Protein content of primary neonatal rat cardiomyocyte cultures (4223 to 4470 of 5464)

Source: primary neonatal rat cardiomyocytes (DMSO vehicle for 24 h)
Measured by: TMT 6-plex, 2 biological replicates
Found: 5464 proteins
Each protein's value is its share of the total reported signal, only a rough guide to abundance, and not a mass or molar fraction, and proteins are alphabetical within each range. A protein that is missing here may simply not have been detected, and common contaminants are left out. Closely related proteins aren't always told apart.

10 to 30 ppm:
Alanyl-tRNA editing protein Aarsd1 (Aarsd1); F1LNL3_RAT Protein Abca1 (Abca1); B2RYJ7_RAT ARP1 actin-related protein 1 homolog B (Yeast) (Actr1b); Double-stranded RNA-specific editase 1 (Adarb1); Activity-dependent neuroprotector homeobox protein (Adnp); Adipocyte enhancer-binding protein 1 (Aebp1); F1LUD3_RAT Protein Ahnak2 (Ahnak2); F1LNB3_RAT Protein Akap10 (Akap10); A-kinase anchor protein 7 isoforms delta and gamma (Akap7); Q5U306_RAT A kinase (PRKA) anchor protein 8-like (Akap8l); D3ZCQ2_RAT Protein Alg11 (Alg11); AMP deaminase 1 (Ampd1); Ankyrin repeat and LEM domain-containing protein 2 (Ankle2); F1LZH9_RAT Protein Ankrd44 (Ankrd44); D4ACT4_RAT Protein Ankrd52 (Ankrd52); ADP-ribosylation factor-related protein 1 (Arfrp1); D4AB50_RAT Protein Arhgap10 (Arhgap10); D3ZDI5_RAT Protein Arhgap12 (Arhgap12); F1LX30_RAT Protein Arhgef40 (Arhgef40); G3V619_RAT Activating signal cointegrator 1 complex subunit 1, isoform CRA_b (Ascc1); D3ZTV7_RAT Ash2 (Absent, small, or homeotic)-like (Drosophila) (Predicted) (Ash2l); Quinone oxidoreductase-like protein 2 (B0BNC9).
Uncharacterized protein (B2RYE6); Beta-secretase 1 (Bace1); Bridging integrator 3 (Bin3); Vesicle transport protein SEC20 (Bnip1); D3ZGE0_RAT BCL2/adenovirus E1B 19kDa-interacting protein 1, NIP2 (Predicted), isoform CRA_d (Bnip2); Q9ET45_RAT BCL2/adenovirus E1B 19 kDa-interacting protein 3 (Bnip3); M0RC54_RAT Protein Bod1l (Bod1l1); Bromodomain-containing protein 2 (Brd2); Glycoprotein-N-acetylgalactosamine 3-beta-galactosyltransferase 1 (C1galt1); Calcium-binding and coiled-coil domain-containing protein 1 (Calcoco1); Calmodulin-regulated spectrin-associated protein 1 (Camsap1); Carnosine N-methyltransferase (Carnmt1); D3Z812_RAT Protein Casc4 (Casc4); D3ZDQ5_RAT Protein Ccdc88a (Ccdc88a); G1/S-specific cyclin-D1 (Ccnd1); B4F786_RAT CD2 antigen (Cytoplasmic tail) binding protein 2 (Predicted), isoform CRA_a (Cd2bp2); Anaphase-promoting complex subunit CDC26 (Cdc26); Cyclin-dependent kinase 4 (Cdk4); D4ABP3_RAT Protein Cdr2l (Cdr2l); D3ZQB6_RAT Cat eye syndrome chromosome region, candidate 5 homolog (Human) (Predicted) (Cecr5); D4A9A3_RAT Protein Cenpv (Cenpv); ##D3ZEI2_RAT ##Protein Ccdc37 (Cfap100).
D4A4X4_RAT Protein Cgn (Cgn); B5DEG7_RAT Protein Zfp828 (Champ1); Rab proteins geranylgeranyltransferase component A 1 (Chm); D3ZDR2_RAT Chromatin modifying protein 6 (Predicted) (Chmp6); G3V926_RAT Conserved helix-loop-helix ubiquitous kinase (Predicted) (Chuk); D4A853_RAT Protein Cic (Cic); D4A416_RAT Protein Clptm1l (Clptm1l); D4ACK7_RAT Protein Cnnm3 (Cnnm3); B5DF86_RAT Component of oligomeric golgi complex 8 (Cog8); Q3MIE7_RAT COMM domain containing 9 (Commd9); D3ZM21_RAT Catechol-O-methyltransferase domain containing 1 (Predicted), isoform CRA_a (Comtd1); Histone lysine acetyltransferase CREBBP (Crebbp); Peroxisomal carnitine O-octanoyltransferase (Crot); Macrophage colony-stimulating factor 1 (Csf1); Protein CutA (Cuta); Q9ERL1_RAT Cytochrome b-245, beta polypeptide, isoform CRA_a (Cybb); F1M7P1_RAT Protein Dcaf13 (Dcaf13); D4AE80_RAT Protein Dcp1a (Dcp1a); F1M4N8_RAT Protein LOC100912658 (Ddx60); B1WC75_RAT Dlgap5 protein (Dlgap5); 5-hydroxymethyl-dUMP N-hydrolase (Dnph1); D3ZHM7_RAT Protein Dnttip2 (Dnttip2).
G3V8U3_RAT D4, zinc and double PHD fingers family 2 (Predicted) (Dpf2); Diphthine--ammonia ligase (Dph6); E9PSR7_RAT Uncharacterized protein (E9PSR7); M0RBM1_RAT Protein Ears2 (Ears2); Egl nine homolog 1 (Egln1); Elongator complex protein 6 (Elp6); F1LT71_RAT Echinoderm microtubule associated protein like 4 (Predicted), isoform CRA_a (Eml4); D3ZTW9_RAT Endonuclease G-like 1 (Predicted), isoform CRA_d (Exog); D3ZW38_RAT Protein Exosc6 (Exosc6); Exosome complex component RRP45 (Exosc9); Fumarylacetoacetase (Fah); M0RBL7_RAT Protein Fam115c (Fam115c); D3ZNI4_RAT Protein FAM120C (FAM120C); D4AE31_RAT Protein Fam126a (Fam126a); G3V891_RAT FTS and Hook-interacting protein (Fam160a2); D3ZDZ7_RAT Fucokinase (Predicted) (Fuk); Q4V8E1_RAT GATA zinc finger domain containing 2B (Gatad2b); D3ZKQ3_RAT FKBP-associated protein, isoform CRA_a (Glmn); Q4KLJ3_RAT Guanine nucleotide binding protein-like 2 (Nucleolar) (Gnl2); Protein Aster-A (Gramd1a); Maleylacetoacetate isomerase (Gstz1); G3V992_RAT General transcription factor II E, polypeptide 1 (Alpha subunit) (Gtf2e1).
D3ZD80_RAT Protein Gtf3c4 (Gtf3c4); GTP-binding protein 4 (Gtpbp4); G3V943_RAT Protein Heatr2 (Heatr2); D3ZV81_RAT Protein Heatr3 (Heatr3); G3V8S6_RAT Histidine rich calcium binding protein, isoform CRA_b (Hrc); Integrin-linked kinase-associated serine/threonine phosphatase 2C (Ilkap); D3ZZQ6_RAT Protein Ints4 (Ints4); D4A4I4_RAT Protein Iqsec2 (Iqsec2); Integral membrane protein 2B (Itm2b); Q0IKU7_RAT Influenza virus NS1A binding protein (Predicted), isoform CRA_a (Ivns1abp); Transcription factor JunB (Junb); D3ZI07_RAT Kinesin family member 3B (Predicted) (Kif3b); Kelch domain-containing protein 8B (Klhdc8b); G3V8Z6_RAT Protein Krit1 (Krit1); D3Z9N3_RAT Leucyl-tRNA synthetase, mitochondrial (Predicted) (Lars2); F1M635_RAT Protein Lbh (Lbh); Q4KM57_RAT LEM domain containing 2 (Lemd2); Lipase maturation factor 2 (Lmf2); D4A446_RAT Protein LOC689959 (LOC689959); Latent-transforming growth factor beta-binding protein 2 (Ltbp2); M0R449_RAT Uncharacterized protein (M0R449); MAP7 domain-containing protein 2 (Map7d2).
B0BNF6_RAT Membrane-associated ring finger (C3HC4) 5 (Marchf5); D3ZAR2_RAT Microtubule associated serine/threonine kinase 2 (Predicted), isoform CRA_a (Mast2); D3ZPF2_RAT Protein Mcat (Mcat); D4ABU0_RAT Protein Med17 (Med17); G3V670_RAT Methionine aminopeptidase (Metap1d); D3ZSU7_RAT Protein Mien1 (Mien1); Muscular LMNA-interacting protein (Mlip); Protein AF1q (Mllt11); F1M051_RAT Protein Mlxip (Mlxip); Matrix metalloproteinase-14 (Mmp14); B2RZ57_RAT Mitochondrial ribosomal protein L18 (Mrpl18); D3ZDX7_RAT Mitochondrial ribosomal protein L48 (Predicted), isoform CRA_c (Mrpl48); D3Z9K2_RAT Mitochondrial ribosomal protein L54 (Predicted) (Mrpl54); D4A7X1_RAT Protein Mrps16 (Mrps16); Q0ZFS4_RAT Mitochondrial ribosomal protein S33 (Predicted), isoform CRA_a (Mrps33); D4A0U9_RAT Protein Msh6 (Msh6); D3ZPH3_RAT Protein Mta3 (Mta3); Transcription termination factor 4, mitochondrial (Mterf4); Bifunctional methylenetetrahydrofolate dehydrogenase/cyclohydrolase 2, mitochondrial (Mthfd2l); D3ZPN5_RAT PAP associated domain containing 1 (Predicted) (Mtpap); D4A1H7_RAT Protein Mul1 (Mul1); Myosin-binding protein H-like (Mybphl).
F1M8F6_RAT Myosin-8 (Myh8); N-acyl-phosphatidylethanolamine-hydrolyzing phospholipase D (Napepld); Protein NDRG1 (Ndrg1); G3V9S6_RAT Protein Ndufa1 (Ndufa1); D3ZAH3_RAT Protein Nedd1 (Nedd1); Nuclear transcription factor Y subunit gamma (Nfyc); Nucleolar protein 3 (Nol3); G3V7B0_RAT Nucleolar protein 9 (Nol9); N-acetylneuraminate lyase (Npl); Nuclear speckle splicing regulatory protein 1 (Nsrp1); D4A1D4_RAT Nudix (Nucleoside diphosphate linked moiety X)-type motif 14 (Predicted) (Nudt14); M0R9Y3_RAT Protein Nup43 (Nup43); Q5BK47_RAT Oxysterol-binding protein (Osbpl2); M0R3T0_RAT Protein Oxld1 (Oxld1); P2X purinoceptor 4 (P2rx4); D3ZJG3_RAT Protein P4htm (P4htm); Fuctinin-3 (P80349); Polyadenylate-binding protein-interacting protein 2 (Paip2); Peroxisomal biogenesis factor 3 (Pex3); Phosphatase and actin regulator 2 (Phactr2); PIH1 domain-containing protein 1 (Pih1d1); Podocalyxin (Podxl).
D3ZV33_RAT Pogo transposable element with ZNF domain (Predicted), isoform CRA_a (Pogz); Q5EB90_RAT Polymerase (RNA) II (DNA directed) polypeptide C, 33kDa (Polr2c); Q5FVQ2_RAT Peter pan homolog (Drosophila) (Ppan); F1LYZ8_RAT Protein RGD1565310 (Ppp1r21); Serine/threonine-protein phosphatase 2A 55 kDa regulatory subunit B delta isoform (Ppp2r2d); D3ZGL5_RAT PRP38 pre-mRNA processing factor 38 (Yeast) domain containing A (Predicted), isoform CRA_b (Prpf38a); D4AAH6_RAT Down syndrome critical region homolog 2 (Human) (Predicted), isoform CRA_d (Psmg1); Prostaglandin G/H synthase 1 (Ptgs1); D4AAE6_RAT Protein Rab20 (Rab20); B0BNA3_RAT Arginyl-tRNA synthetase 2, mitochondrial (Rars2); D3ZT82_RAT Protein Rbfa (Rbfa); D3ZHD6_RAT Protein Rbm15b (Rbm15b); D4ACW0_RAT Protein Rbm6 (Rbm6); Q498D8_RAT Protein Rbx1 (Rbx1); D4A0H1_RAT Protein Reep3 (Reep3); Regenerating islet-derived protein 3-beta (Reg3b); B0BNL7_RAT Protein Rell1 (Rell1); B4F778_RAT Protein Rfc4 (Rfc4); D3ZKZ0_RAT Protein RGD1305178 (RGD1305178); D3ZF50_RAT Protein RGD1310335 (RGD1310335); Regucalcin (Rgn); Chaperone Ric-8A (Ric8a).
2-iminobutanoate/2-iminopropanoate deaminase (Rida); Myosin regulatory light chain RLC-A (Rlc-a); E3 ubiquitin-protein ligase RNF185 (Rnf185); D3ZZ97_RAT Tyrosine-protein kinase transmembrane receptor (Ror1); D4AAU4_RAT Protein Rprd1a (Rprd1a); Protein S100-G (S100g); D3Z898_RAT Protein Samhd1 (Samhd1); F1LU97_RAT Protein RGD1566017 (Sash1); D3ZJ83_RAT Protein Sco2 (Sco2); Q641Z9_RAT Protein Sdhc (Sdhc); D3ZYY0_RAT Protein Sdr39u1 (Sdr39u1); Selenoprotein F (Selenof); G3V7S5_RAT Protein Senp3 (Senp3); D4A469_RAT Protein Sesn3 (Sesn3); Splicing factor 3B subunit 4 (Sf3b4); D3ZN31_RAT Protein Shb (Shb); Solute carrier family 12 member 9 (Slc12a9); Large neutral amino acids transporter small subunit 1 (Slc7a5); Sodium/hydrogen exchanger 1 (Slc9a1); Mothers against decapentaplegic homolog 5 (Smad5); Q4KLI0_RAT Protein Smarcb1 (Smarcb1); B2RZB7_RAT Protein Snrpd1 (Snrpd1).
NHP2-like protein 1 (Snu13); Sp110 nuclear body protein (Sp110); Squalene monooxygenase (Sqle); G3V8I2_RAT Protein Srpk3 (Srpk3); D4ABT9_RAT Protein Sspn (Sspn); D3ZXY9_RAT Protein Stard7 (Stard7); Serine/threonine-protein kinase 10 (Stk10); Syntaxin-binding protein 2 (Stxbp2); SUZ RNA-binding domain-containing (Szrd1); Translational activator of cytochrome c oxidase 1 (Taco1); Transcription initiation factor TFIID subunit 6 (Taf6); Serine/threonine-protein kinase TAO2 (Taok2); G3V6G5_RAT Protein Tbl1x (Tbl1x); Tectonin beta-propeller repeat-containing protein 1 (Tecpr1); Tuftelin-interacting protein 11 (Tfip11); Bax inhibitor 1 (Tmbim6); D3ZZU4_RAT Protein Tmem160 (Tmem160); Putative divalent cation/proton antiporter TMEM165 (Tmem165); Transmembrane protein 209 (Tmem209); Transmembrane protein 245 (Tmem245); D3ZW49_RAT Protein Tmem9b (Tmem9b); Trophoblast glycoprotein (Tpbg).
Tubulin polymerization-promoting protein (Tppp); D3ZHI8_RAT Protein Trappc11 (Trappc11); Tetraspanin-2 (Tspan2); O55158_RAT D6.1A protein (Tspan8); D3ZTG2_RAT Protein Ttc27 (Ttc27); F1LUY5_RAT Protein Ttc7b (Ttc7b); D3ZTK0_RAT Protein Ttc9b (Ttc9b); D3ZY75_RAT Protein Tyw5 (Tyw5); F7F5A1_RAT Protein Ube2e3 (Ube2e3); E3 ubiquitin-protein ligase UBR5 (Ubr5); D4ABC7_RAT Protein Uprt (Uprt); Ubiquitin carboxyl-terminal hydrolase 16 (Usp16); D4ACD3_RAT Ubiquitin carboxyl-terminal hydrolase (Usp25); D3ZYY9_RAT Protein Usp53 (Usp53); D3ZZY2_RAT Protein Utp14a (Utp14a); Vacuolar protein sorting-associated protein 52 homolog (Vps52); D4ADT3_RAT Protein Wapal (Wapal); WD repeat-containing protein 18 (Wdr18); F1MA04_RAT Protein Wdr36 (Wdr36); D4A7Z0_RAT Protein Wdtc1 (Wdtc1); Protein wntless homolog (Wls); D3ZG54_RAT Protein Wwox (Wwox).
Protein YIPF5 (Yipf5); D3ZVW3_RAT Protein Zc3h4 (Zc3h4); D4AA64_RAT Protein Zc3h7b (Zc3h7b); AN1-type zinc finger protein 5 (Zfand5); Zinc fingers and homeoboxes protein 2 (Zhx2); A8C4G9_RAT Protein Zmynd8 (Zmynd8).